## WIN (Wound-induced protein) in Glycine max

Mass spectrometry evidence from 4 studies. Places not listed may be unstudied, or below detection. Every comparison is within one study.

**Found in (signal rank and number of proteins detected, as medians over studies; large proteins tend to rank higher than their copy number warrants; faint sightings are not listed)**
  alternative protein food; #1200 of 4300 (1 study)
  tofu; #860 of 1300 (1 study)
  leaf; #4000 of 7200 (1 study)

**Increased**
  first trifoliate leaves of soybean (Williams 82) seedlings grown hydroponically | low phosphate vs high phosphate | 2.6x (n=3)